== CTSL (Procathepsin L), Sus scrofa ==

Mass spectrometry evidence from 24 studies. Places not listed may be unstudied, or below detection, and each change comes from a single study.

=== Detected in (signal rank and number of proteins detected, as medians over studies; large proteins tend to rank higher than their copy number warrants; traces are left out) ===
cerebrospinal fluid; rank 130 of 740 (1 study)
blood plasma; rank 250 of 1000 (1 study)
fermented sausage (Sus scrofa with Lactococcus lactis); rank 540 of 1900 (1 study)
skeletal muscle; rank 440 of 780 (1 study)
anterior pituitary cells; rank 1400 of 6400 (1 study)
glomerulus; rank 650 of 1400 (1 study)
liver; rank 1500 of 5600 (1 study)
pancreatic ductal organoids; rank 2400 of 8300 (1 study)
sperm; rank 1100 of 1800 (1 study)
WSL cells; rank 1700 of 3600 (1 study)
endometrium; rank 2200 of 5100 (1 study)
granulosa cells; rank 2000 of 3700 (2 studies, 1600 to 2300)
lung; rank 2100 of 4200 (2 studies, 1600 to 2700)
longissimus dorsi muscle; rank 2500 of 5100 (1 study)
pancreas; rank 3100 of 6500 (2 studies, 2800 to 3400)
kidney; rank 2300 of 3300 (1 study)
cerebral cortex; rank 3000 of 4600 (1 study)

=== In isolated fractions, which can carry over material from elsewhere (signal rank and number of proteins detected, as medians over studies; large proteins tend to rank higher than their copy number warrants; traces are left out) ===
seminal plasma, extracellular vesicles; rank 160 of 1500 (4 studies, 110 to 230)
blood plasma, depleted of abundant proteins; rank 220 of 1100 (1 study)